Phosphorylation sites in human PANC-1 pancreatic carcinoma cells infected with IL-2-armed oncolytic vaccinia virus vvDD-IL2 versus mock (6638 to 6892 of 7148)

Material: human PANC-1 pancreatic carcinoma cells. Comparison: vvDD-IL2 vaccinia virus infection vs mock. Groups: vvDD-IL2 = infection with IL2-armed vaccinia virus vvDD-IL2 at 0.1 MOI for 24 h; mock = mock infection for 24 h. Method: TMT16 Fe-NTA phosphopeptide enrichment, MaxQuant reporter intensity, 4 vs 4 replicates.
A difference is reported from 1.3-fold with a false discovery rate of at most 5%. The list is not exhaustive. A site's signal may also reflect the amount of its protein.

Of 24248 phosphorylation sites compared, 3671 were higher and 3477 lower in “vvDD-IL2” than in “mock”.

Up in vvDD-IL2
Gene,Residue,Protein id,Protein,Fold change,Replicates agreeing,q
MPHOSPH8,S319,Q99549,M-phase phosphoprotein 8,1.4-fold,4/4,0.002
SH3BP4,S296,Q9P0V3,SH3 domain-binding protein 4,1.3-fold,4/4,0.002
CHCHD3,S44,Q9NX63,MICOS complex subunit MIC19,1.3-fold,4/4,0.02
PCNX1,S147,Q96RV3,Pecanex-like protein 1,1.3-fold,4/4,0.03
ZNF318,S2189,Q5VUA4,Zinc finger protein 318,1.3-fold,4/4,0.008
ZDHHC5,S679,Q9C0B5,Palmitoyltransferase ZDHHC5,1.3-fold,4/4,0.02
NFAT5,S229,O94916,Nuclear factor of activated T-cells 5,1.3-fold,4/4,0.009
SON,S152,P18583,Protein SON,1.3-fold,4/4,0.009
TMX1,S253,Q9H3N1,Thioredoxin-related transmembrane protein 1,1.3-fold,4/4,0.006
ZNF516,S546,Q92618,Zinc finger protein 516,1.3-fold,4/4,0.02
CCNL1,S374,Q9UK58,Cyclin-L1,1.3-fold,4/4,0.03
TRERF1,T709,Q96PN7,Transcriptional-regulating factor 1,1.3-fold,4/4,0.01
MYO1E,S980,Q12965,Unconventional myosin-Ie,1.3-fold,4/4,0.03
STX4,S117,Q12846,Syntaxin-4,1.3-fold,4/4,0.006
CTCF,S150,P49711,Transcriptional repressor CTCF,1.3-fold,4/4,0.02
ATRX,S596,P46100,Transcriptional regulator ATRX,1.3-fold,4/4,0.01
RAI1,S1358,Q7Z5J4,Retinoic acid-induced protein 1,1.3-fold,4/4,0.006
TPR,S2155,P12270,Nucleoprotein TPR,1.3-fold,4/4,0.006
YBX3,S370,P16989,Y-box-binding protein 3,1.3-fold,4/4,0.006
PRKD2,S236,Q9BZL6,Serine/threonine-protein kinase D2,1.3-fold,4/4,0.002
VIM,S10,P08670,Vimentin,1.3-fold,4/4,0.005
PPP1R10,T315,Q96QC0,Serine/threonine-protein phosphatase 1 regulatory subunit 10,1.3-fold,4/4,0.02
FZD6,S629,O60353,Frizzled-6,1.3-fold,4/4,0.002
NELFE,S51,P18615,Negative elongation factor E,1.3-fold,4/4,0.01
NSMCE4A,S30,Q9NXX6,Non-structural maintenance of chromosomes element 4 homolog A,1.3-fold,4/4,0.04
RBM15,S622,Q96T37,RNA-binding protein 15,1.3-fold,4/4,0.006
SEPTIN9,S13,Q9UHD8,Septin-9,1.3-fold,4/4,0.02
RREB1,S1167,Q92766,Ras-responsive element-binding protein 1,1.3-fold,4/4,0.003
RBMX,S330,P38159,"RNA-binding motif protein, X chromosome",1.3-fold,4/4,0.002
KDM1B,S46,Q8NB78,Lysine-specific histone demethylase 1B,1.3-fold,4/4,0.03
RANGAP1,S428,P46060,Ran GTPase-activating protein 1,1.3-fold,4/4,0.001
TOM1,S336,O60784,Target of Myb1 membrane trafficking protein,1.3-fold,4/4,0.006
SLC38A1,T54,Q9H2H9,Sodium-coupled neutral amino acid symporter 1,1.3-fold,4/4,0.02
MAP4,S876,P27816,Microtubule-associated protein,1.3-fold,4/4,0.02
SLTM,S815,Q9NWH9,SAFB-like transcription modulator,1.3-fold,4/4,0.003
BCL9L,S121,Q86UU0,B-cell CLL/lymphoma 9-like protein,1.3-fold,4/4,0.009
LRRFIP1,S471,Q32MZ4,Leucine-rich repeat flightless-interacting protein 1,1.3-fold,4/4,0.04
FRYL,S2314,O94915,Protein furry homolog-like,1.3-fold,4/4,0.01
RNF20,S138,Q5VTR2,E3 ubiquitin-protein ligase BRE1A,1.3-fold,4/4,0.002
ESYT2,S691,A0FGR8,Extended synaptotagmin-2,1.3-fold,4/4,0.008
LARP7,S299,Q4G0J3,La-related protein 7,1.3-fold,4/4,0.007
WASHC2A,S1087,Q641Q2,WASH complex subunit 2A,1.3-fold,4/4,0.01
MDC1,S307,Q14676,Mediator of DNA damage checkpoint protein 1,1.3-fold,4/4,0.009
INTS3,S1040,Q68E01,Integrator complex subunit 3,1.3-fold,4/4,0.002
SART1,S448,O43290,U4/U6.U5 tri-snRNP-associated protein 1,1.3-fold,4/4,0.04
TRIO,S1785,O75962,Triple functional domain protein,1.3-fold,4/4,0.03
ZFHX3,S3448,Q15911,Zinc finger homeobox protein 3,1.3-fold,4/4,0.04
AKAP12,S1498,Q02952,A-kinase anchor protein 12,1.3-fold,4/4,0.006
CSTF3,S691,Q12996,Cleavage stimulation factor subunit 3,1.3-fold,4/4,0.04
WDR11,S1216,Q9BZH6,WD repeat-containing protein 11,1.3-fold,4/4,0.01
AKAP12,S483,Q02952,A-kinase anchor protein 12,1.3-fold,4/4,0.03
PLXNA1,S1619,Q9UIW2,Plexin-A1,1.3-fold,4/4,0.02
CASP3,S7,P42574,Caspase-3,1.3-fold,4/4,0.006
PHACTR2,S223,O75167,Phosphatase and actin regulator,1.3-fold,4/4,0.04
NAA10,S209,P41227,N-alpha-acetyltransferase 10,1.3-fold,4/4,0.01
NMI,S16,Q13287,N-myc-interactor,1.3-fold,4/4,0.03
SPATS2L,T118,Q9NUQ6,SPATS2-like protein,1.3-fold,4/4,0.004
NECTIN3,S469,Q9NQS3,Nectin-3,1.3-fold,4/4,0.005
MIER1,S483,Q8N108,Mesoderm induction early response protein 1,1.3-fold,4/4,0.006
BRPF1,S865 and/or S866 and/or S867,P55201,Peregrin,1.3-fold,4/4,0.02
AKAP11,S1171,Q9UKA4,A-kinase anchor protein 11,1.3-fold,4/4,0.04
AKT2,S34,P31751,RAC-beta serine/threonine-protein kinase,1.3-fold,4/4,0.04
ZNF318,S168,Q5VUA4,Zinc finger protein 318,1.3-fold,4/4,0.02
CDK12,S14,Q9NYV4,Cyclin-dependent kinase 12,1.3-fold,4/4,0.04
SRSF4,S422,Q08170,Serine/arginine-rich splicing factor 4,1.3-fold,4/4,0.03
TMEM131,S1649,Q92545,Transmembrane protein 131,1.3-fold,4/4,0.04
LEO1,S53,Q8WVC0,RNA polymerase-associated protein LEO1,1.3-fold,4/4,0.02
AFF1,S588,P51825,AF4/FMR2 family member 1,1.3-fold,4/4,0.01
DENND4A,S1151,Q7Z401,C-myc promoter-binding protein,1.3-fold,4/4,0.02
SAFB,S384,Q15424,Scaffold attachment factor B1,1.3-fold,4/4,0.01
SUPT6H,S91,Q7KZ85,Transcription elongation factor SPT6,1.3-fold,4/4,0.03
SUN2,S12,Q9UH99,SUN domain-containing protein 2,1.3-fold,4/4,0.001
RBM10,S57,P98175-5,RNA-binding protein 10,1.3-fold,4/4,0.02
LUZP1,S1042,Q86V48,Leucine zipper protein 1,1.3-fold,4/4,0.03
SRRM1,S683,Q8IYB3,Serine/arginine repetitive matrix protein 1,1.3-fold,4/4,0.04
MLLT4,S1703,J3KN01,Afadin,1.3-fold,4/4,0.03
AKAP12,S1497,Q02952,A-kinase anchor protein 12,1.3-fold,4/4,0.008
THOC2,S1577,Q8NI27,THO complex subunit 2,1.3-fold,4/4,0.008
TCOF1,S1434,Q13428,Treacle protein,1.3-fold,4/4,0.03
AKAP11,S18,Q9UKA4,A-kinase anchor protein 11,1.3-fold,4/4,0.03
MAVS,T121,Q7Z434,Mitochondrial antiviral-signaling protein,1.3-fold,4/4,0.006
ASAP1,S839,Q9ULH1,"Arf-GAP with SH3 domain, ANK repeat and PH domain-containing protein 1",1.3-fold,4/4,0.005
USP47,S1025,Q96K76,Ubiquitin carboxyl-terminal hydrolase 47,1.3-fold,4/4,0.04
NUDCD3,S146,Q8IVD9,NudC domain-containing protein 3,1.3-fold,4/4,0.007
CHD4,S308,Q14839,Chromodomain-helicase-DNA-binding protein 4,1.3-fold,4/4,0.01
HMGA2,T97,P52926,High mobility group protein HMGI-C,1.3-fold,4/4,0.009
IGF2R,S2401,P11717,Cation-independent mannose-6-phosphate receptor,1.3-fold,4/4,0.04
MLLT4,S557,J3KN01,Afadin,1.3-fold,4/4,0.007
TMEM51,T234,Q9NW97,Transmembrane protein 51,1.3-fold,4/4,0.001
ZC3H18,S59,Q86VM9,Zinc finger CCCH domain-containing protein 18,1.3-fold,4/4,0.006
LMNA,S636,P02545,Prelamin-A/C,1.3-fold,4/4,0.005
TRAPPC12,S182,Q8WVT3,Trafficking protein particle complex subunit 12,1.3-fold,4/4,0.05
ZC3HC1,S408,Q86WB0,Nuclear-interacting partner of ALK,1.3-fold,4/4,0.03
CABIN1,S2067,Q9Y6J0,Calcineurin-binding protein cabin-1,1.3-fold,4/4,0.01
LIMA1,S331,Q9UHB6,LIM domain and actin-binding protein 1,1.3-fold,4/4,0.007
AKAP8,S685,O43823,A-kinase anchor protein 8,1.3-fold,4/4,0.002
ITPR3,S2090,Q14573,"Inositol 1,4,5-trisphosphate-gated calcium channel ITPR3",1.3-fold,4/4,0.02
C6orf132,S279,Q5T0Z8,Uncharacterized protein C6orf132,1.3-fold,4/4,0.009
EPB41L2,T2,O43491,Band 4.1-like protein 2,1.3-fold,4/4,0.02
SORBS2,S154,O94875,Sorbin and SH3 domain-containing protein 2,1.3-fold,4/4,0.03
MAP1B,S582,P46821,Microtubule-associated protein 1B,1.3-fold,4/4,0.004
NFATC2,S53,Q13469,"Nuclear factor of activated T-cells, cytoplasmic 2",1.3-fold,4/4,0.03
FNIP1,S254,Q8TF40,Folliculin-interacting protein 1,1.3-fold,4/4,0.01
CD2AP,S80,Q9Y5K6,CD2-associated protein,1.3-fold,4/4,0.02
KCTD3,S809,Q9Y597,BTB/POZ domain-containing protein KCTD3,1.3-fold,4/4,0.01
SHC1,Y427,P29353,SHC-transforming protein 1,1.3-fold,4/4,0.004
ARHGEF11,S2,O15085,Rho guanine nucleotide exchange factor 11,1.3-fold,4/4,0.02
VPS13D,S2093,Q5THJ4,Intermembrane lipid transfer protein VPS13D,1.3-fold,4/4,0.01
FOXK2,S424,Q01167,Forkhead box protein K2,1.3-fold,4/4,0.03
RANBP2,S1903,P49792,E3 SUMO-protein ligase RanBP2,1.3-fold,4/4,0.03
SRRM1,S749,Q8IYB3,Serine/arginine repetitive matrix protein 1,1.3-fold,4/4,0.02
SETD2,S754,Q9BYW2,Histone-lysine N-methyltransferase SETD2,1.3-fold,4/4,0.005
NASP,S705,P49321,Nuclear autoantigenic sperm protein,1.3-fold,4/4,0.04
CBX8,S352,Q9HC52,Chromobox protein homolog 8,1.3-fold,4/4,0.005
PLEKHA5,S140,Q9HAU0,Pleckstrin homology domain-containing family A member 5,1.3-fold,4/4,0.02
TP53BP1,T1672,Q12888,TP53-binding protein 1,1.3-fold,4/4,0.02
SRRM1,S750,Q8IYB3,Serine/arginine repetitive matrix protein 1,1.3-fold,4/4,0.04
AHNAK,S5864,Q09666,Neuroblast differentiation-associated protein AHNAK,1.3-fold,4/4,0.02
STK3,S385,Q13188,Serine/threonine-protein kinase 3,1.3-fold,4/4,0.006
AFAP1,S548,Q8N556,Actin filament-associated protein 1,1.3-fold,4/4,0.008
SYNJ1,S1345,O43426,Synaptojanin-1,1.3-fold,4/4,0.003
GYG1,S337,P46976,Glycogenin-1,1.3-fold,4/4,0.02
TP53BP1,S523,Q12888,TP53-binding protein 1,1.3-fold,4/4,0.005
TMEM53,S25,Q6P2H8,Transmembrane protein 53,1.3-fold,4/4,0.02
BIRC6,S607,Q9NR09,Dual E2 ubiquitin-conjugating enzyme/E3 ubiquitin-protein ligase BIRC6,1.3-fold,4/4,0.01
BBX,S159,Q8WY36,HMG box transcription factor BBX,1.3-fold,4/4,0.003
ACIN1,S365,Q9UKV3,Apoptotic chromatin condensation inducer in the nucleus,1.3-fold,4/4,0.04

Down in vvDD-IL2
Gene,Residue,Accession,Protein name,Fold change,Replicates agreeing,q
HIRIP3,S227,Q9BW71,HIRA-interacting protein 3,1.3-fold,4/4,0.003
SPTBN1,T2328,Q01082,"Spectrin beta chain, non-erythrocytic 1",1.3-fold,4/4,0.006
CCP110,S170,O43303,Centriolar coiled-coil protein of 110 kDa,1.3-fold,4/4,0.01
MSH6,S137,P52701,DNA mismatch repair protein Msh6,1.3-fold,4/4,0.01
EIF4G1,S1028,Q04637,Eukaryotic translation initiation factor 4 gamma 1,1.3-fold,4/4,0.03
C9orf78,S15,Q9NZ63,Splicing factor C9orf78,1.3-fold,4/4,0.01
CAP2,T311,P40123,Adenylyl cyclase-associated protein 2,1.3-fold,4/4,0.01
TUT4,S209,Q5TAX3,Terminal uridylyltransferase 4,1.3-fold,4/4,0.008
FLII,S406,Q13045,Protein flightless-1 homolog,1.3-fold,4/4,0.04
SLX4,T1291,Q8IY92,Structure-specific endonuclease subunit SLX4,1.3-fold,4/4,0.04
MYH10,S1952,P35580,Myosin-10,1.3-fold,4/4,0.02
ZDHHC5,S296,Q9C0B5,Palmitoyltransferase ZDHHC5,1.3-fold,4/4,0.009
ATF6B,S89 and/or S93,Q99941,Cyclic AMP-dependent transcription factor ATF-6 beta,1.3-fold,4/4,0.02
LZTS3,T648,O60299,Leucine zipper putative tumor suppressor 3,1.3-fold,4/4,0.04
CAD,S1038,P27708,CAD protein,1.3-fold,4/4,0.03
AGFG1,T177,P52594,Arf-GAP domain and FG repeat-containing protein 1,1.3-fold,4/4,0.04
DTL,S485,Q9NZJ0,Denticleless protein homolog,1.3-fold,4/4,0.03
POLR2A,S1920,P24928,DNA-directed RNA polymerase II subunit RPB1,1.3-fold,4/4,0.002
BCL9L,S987,Q86UU0,B-cell CLL/lymphoma 9-like protein,1.3-fold,4/4,0.003
GAPVD1,S466,Q14C86,GTPase-activating protein and VPS9 domain-containing protein 1,1.3-fold,4/4,0.008
C6orf132,T681,Q5T0Z8,Uncharacterized protein C6orf132,1.3-fold,4/4,0.03
PUM2,S102,Q8TB72,Pumilio homolog 2,1.3-fold,4/4,0.04
ZNF217,S253,O75362,Zinc finger protein 217,1.3-fold,4/4,0.004
CEP170,S1251,Q5SW79,Centrosomal protein of 170 kDa,1.3-fold,4/4,0.008
TUBA1B,S48,P68363,Tubulin alpha-1B chain,1.3-fold,4/4,0.04
AHCTF1,S1541,Q8WYP5,Protein ELYS,1.3-fold,4/4,0.05
TLE3,T334,Q04726,Transducin-like enhancer protein 3,1.3-fold,4/4,0.04
DAXX,S647,Q9UER7,Death domain-associated protein 6,1.3-fold,4/4,0.02
TRAIP,S347,Q9BWF2,E3 ubiquitin-protein ligase TRAIP,1.3-fold,4/4,0.01
UBR4,S2719,Q5T4S7,E3 ubiquitin-protein ligase UBR4,1.3-fold,4/4,0.02
NMT1,S73,P30419,Glycylpeptide N-tetradecanoyltransferase 1,1.3-fold,4/4,0.003
NUP153,S320,P49790,Nuclear pore complex protein Nup153,1.3-fold,4/4,0.03
CCDC9,S80,Q9Y3X0,Coiled-coil domain-containing protein 9,1.3-fold,4/4,0.01
KDM5C,S1359,P41229,Lysine-specific demethylase 5C,1.3-fold,4/4,0.004
IL17RA,S629,Q96F46,Interleukin-17 receptor A,1.3-fold,4/4,0.01
YIF1B,S65,Q5BJH7,Protein YIF1B,1.3-fold,4/4,0.04
RICTOR,S1385,Q6R327,Rapamycin-insensitive companion of mTOR,1.3-fold,4/4,0.007
GAK,S826,O14976,Cyclin-G-associated kinase,1.3-fold,4/4,0.008
PPP4R2,T173,Q9NY27,Serine/threonine-protein phosphatase 4 regulatory subunit 2,1.3-fold,4/4,0.01
DHX38,S199,Q92620,Pre-mRNA-splicing factor ATP-dependent RNA helicase PRP16,1.3-fold,4/4,0.03
MSH6,S227,P52701,DNA mismatch repair protein Msh6,1.3-fold,4/4,0.03
LRP4,S1887,O75096,Low-density lipoprotein receptor-related protein 4,1.3-fold,4/4,0.02
GPR39,S430,O43194,G-protein coupled receptor 39,1.3-fold,4/4,0.006
ZFC3H1,S952,O60293,Zinc finger C3H1 domain-containing protein,1.3-fold,4/4,0.006
AHNAK,S4220,Q09666,Neuroblast differentiation-associated protein AHNAK,1.3-fold,4/4,0.02
IRF2BPL,S334,Q9H1B7,Probable E3 ubiquitin-protein ligase IRF2BPL,1.3-fold,4/4,0.009
NRBP1,S14,Q9UHY1,Nuclear receptor-binding protein,1.3-fold,4/4,0.04
IMUP,S29,Q9GZP8,Immortalization up-regulated protein,1.3-fold,4/4,0.03
CBY1,S20,Q9Y3M2,Protein chibby homolog 1,1.3-fold,4/4,0.02
EIF3B,S239,P55884,Eukaryotic translation initiation factor 3 subunit B,1.3-fold,4/4,0.02
UBAP2L,S609,Q14157,Ubiquitin-associated protein 2-like,1.3-fold,4/4,0.003
ERBIN,S715,Q96RT1,Erbin,1.3-fold,4/4,0.005
ADD3,S677,Q9UEY8,Gamma-adducin,1.3-fold,4/4,0.02
U2AF2,T126,P26368,Splicing factor U2AF 65 kDa subunit,1.3-fold,4/4,0.02
POU2F1,T270,P14859,"POU domain, class 2, transcription factor 1",1.3-fold,4/4,0.02
CLIP2,S38,Q9UDT6,CAP-Gly domain-containing linker protein 2,1.3-fold,4/4,0.01
AURKB,T35,Q96GD4,Aurora kinase B,1.3-fold,4/4,0.03
AHNAK,S5851,Q09666,Neuroblast differentiation-associated protein AHNAK,1.3-fold,4/4,0.02
RASGRF2,S738,O14827,Ras-specific guanine nucleotide-releasing factor 2,1.3-fold,4/4,0.03
SEC62,T155,Q99442,Translocation protein SEC62,1.3-fold,4/4,0.007
DNMT1,S714,P26358,DNA (cytosine-5)-methyltransferase 1,1.3-fold,4/4,0.003
ELF4,S186,Q99607,ETS-related transcription factor Elf-4,1.3-fold,4/4,0.03
ELAVL1,S202,Q15717,ELAV-like protein 1,1.3-fold,4/4,0.03
PPIP5K1,S944,Q6PFW1,Inositol hexakisphosphate and diphosphoinositol-pentakisphosphate kinase 1,1.3-fold,4/4,0.006
PDS5B,S1361,Q9NTI5,Sister chromatid cohesion protein PDS5 homolog B,1.3-fold,4/4,0.003
EZH2,T388,Q15910,Histone-lysine N-methyltransferase EZH2,1.3-fold,4/4,0.04
MEF2D,S98,Q14814,Myocyte-specific enhancer factor 2D,1.3-fold,4/4,0.01
CCAR2,S686,Q8N163,Cell cycle and apoptosis regulator protein 2,1.3-fold,4/4,0.01
MADD,S1270,Q8WXG6,MAP kinase-activating death domain protein,1.3-fold,4/4,0.04
ATP2B1,S1155,P20020,Plasma membrane calcium-transporting ATPase 1,1.3-fold,4/4,0.04
MIS18BP1,S824,Q6P0N0,Mis18-binding protein 1,1.3-fold,4/4,0.02
CDYL,S149,Q9Y232,Chromodomain Y-like protein,1.3-fold,4/4,0.03
AHNAK,S1010,Q09666,Neuroblast differentiation-associated protein AHNAK,1.3-fold,4/4,0.05
RIOX1,S109,Q9H6W3,Ribosomal oxygenase 1,1.3-fold,4/4,0.02
SEC16A,S2083,O15027,Protein transport protein Sec16A,1.3-fold,4/4,0.02
IFT88,S133,Q13099,Intraflagellar transport protein 88 homolog,1.3-fold,4/4,0.007
SARNP,S162 and/or S163 and/or S165,P82979,SAP domain-containing ribonucleoprotein,1.3-fold,4/4,0.03
FAM117B,S93,Q6P1L5,Protein FAM117B,1.3-fold,4/4,0.04
AXIN1,S77,O15169,Axin-1,1.3-fold,4/4,0.005
EIF2A,T103,Q9BY44,Eukaryotic translation initiation factor 2A,1.3-fold,4/4,0.03
PLEKHG3,S1037,A1L390,Pleckstrin homology domain-containing family G member 3,1.3-fold,4/4,0.03
KLF3,S92,P57682,Krueppel-like factor 3,1.3-fold,4/4,0.01
MTFR2,S379,Q6P444,Mitochondrial fission regulator 2,1.3-fold,4/4,0.01
TANC1,S63,Q9C0D5,Protein TANC1,1.3-fold,4/4,0.01
NELFA,S225,Q9H3P2,Negative elongation factor A,1.3-fold,4/4,0.007
SIPA1L3,S401,O60292,Signal-induced proliferation-associated 1-like protein 3,1.3-fold,4/4,0.006
KMT2A,T1323,Q03164,Histone-lysine N-methyltransferase 2A,1.3-fold,4/4,0.006
ZMYND8,S547,Q9ULU4,MYND-type zinc finger-containing chromatin reader ZMYND8,1.3-fold,4/4,0.006
GAS2L3,S307,Q86XJ1,GAS2-like protein 3,1.3-fold,4/4,0.006
AHNAK,S1123,Q09666,Neuroblast differentiation-associated protein AHNAK,1.3-fold,4/4,0.04
DHX16,S160,O60231,Pre-mRNA-splicing factor ATP-dependent RNA helicase DHX16,1.3-fold,4/4,0.03
MKI67,T588,P46013,Proliferation marker protein Ki-67,1.3-fold,4/4,0.03
YWHAQ,S45,P27348,14-3-3 protein theta,1.3-fold,4/4,0.03
HJURP,S496,Q8NCD3,Holliday junction recognition protein,1.3-fold,4/4,0.03
ZNF217,S321,O75362,Zinc finger protein 217,1.3-fold,4/4,0.005
PPP1R18,T199,Q6NYC8,Phostensin,1.3-fold,4/4,0.01
PKP4,S221,Q99569,Plakophilin-4,1.3-fold,4/4,0.009
TSHZ3,S682,Q63HK5,Teashirt homolog 3,1.3-fold,4/4,0.01
ARHGAP5,T1171,Q13017,Rho GTPase-activating protein 5,1.3-fold,4/4,0.006
WFS1,S32,O76024,Wolframin,1.3-fold,4/4,0.003
CNKSR3,S383,Q6P9H4,Connector enhancer of kinase suppressor of ras 3,1.3-fold,4/4,0.01
RBM23,S128,Q86U06,Probable RNA-binding protein 23,1.3-fold,4/4,0.01
RBM12,S352,Q9NTZ6,RNA-binding protein 12,1.3-fold,4/4,0.03
SMC5,T10,Q8IY18,Structural maintenance of chromosomes protein 5,1.3-fold,4/4,0.04
THOC2,T1443,Q8NI27,THO complex subunit 2,1.3-fold,4/4,0.003
MRC2,S1453,Q9UBG0,C-type mannose receptor 2,1.3-fold,4/4,0.009
RIN1,S351,Q13671,Ras and Rab interactor 1,1.3-fold,4/4,0.05
TACC2,S2256,O95359,Transforming acidic coiled-coil-containing protein 2,1.3-fold,4/4,0.01
ITGB4,S1457,P16144,Integrin beta-4,1.3-fold,4/4,0.04
CCAR2,S681,Q8N163,Cell cycle and apoptosis regulator protein 2,1.3-fold,4/4,0.003
SUSD5,S241,O60279,Sushi domain-containing protein 5,1.3-fold,4/4,0.03
OSBPL8,T54,Q9BZF1,Oxysterol-binding protein-related protein 8,1.3-fold,4/4,0.004
CUL3,S737,Q13618,Cullin-3,1.3-fold,4/4,0.01
PEX10,S261,O60683,Peroxisome biogenesis factor 10,1.3-fold,4/4,0.02
ZC3HC1,S321,Q86WB0,Nuclear-interacting partner of ALK,1.3-fold,4/4,0.02
TRIP11,S1842,Q15643,Thyroid receptor-interacting protein 11,1.3-fold,4/4,0.005
ERCC6,S158,Q03468,DNA excision repair protein ERCC-6,1.3-fold,4/4,0.01
KLC2,S445,Q9H0B6,Kinesin light chain 2,1.3-fold,4/4,0.04
POM121C,S246,A8CG34,Nuclear envelope pore membrane protein POM 121C,1.3-fold,4/4,0.003
USP1,S768,O94782,Ubiquitin carboxyl-terminal hydrolase 1,1.3-fold,4/4,0.04
PRPSAP1,S215,Q14558,Phosphoribosyl pyrophosphate synthase-associated protein 1,1.3-fold,4/4,0.05
UCKL1,S56,Q9NWZ5,Uridine-cytidine kinase-like 1,1.3-fold,4/4,0.05
TNS3,S1201,Q68CZ2,Tensin-3,1.3-fold,4/4,0.01
PNISR,S313,Q8TF01,Arginine/serine-rich protein PNISR,1.3-fold,4/4,0.02
C1orf52,S158,Q8N6N3,UPF0690 protein C1orf52,1.3-fold,4/4,0.04
SEC61B,S29,P60468,Protein transport protein Sec61 subunit beta,1.3-fold,4/4,0.02
SEC16A,S2022,O15027,Protein transport protein Sec16A,1.3-fold,4/4,0.02
RAPH1,S5 and/or S17,Q70E73,Ras-associated and pleckstrin homology domains-containing protein 1,1.3-fold,4/4,0.02